Xenopus tropicalis tst, Tst protein

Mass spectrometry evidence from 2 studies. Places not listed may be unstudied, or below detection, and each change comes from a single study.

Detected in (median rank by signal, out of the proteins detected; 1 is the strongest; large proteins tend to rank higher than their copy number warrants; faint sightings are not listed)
- toe tip with claw | #780 of 2100 (1 study)
- toe tip | #860 of 2300 (1 study)
- back skin | #1200 of 2100 (1 study)

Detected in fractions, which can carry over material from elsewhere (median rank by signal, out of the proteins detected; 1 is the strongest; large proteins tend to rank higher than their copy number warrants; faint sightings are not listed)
- skin, stratum corneum | #340 of 1200 (1 study)

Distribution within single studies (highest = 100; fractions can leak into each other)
- toe tip with claw 100, toe tip 71, back skin 35

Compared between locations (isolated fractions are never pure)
- clawed inner toe tips vs back skin [Xenopus tropicalis]: 2.7x higher (n=3)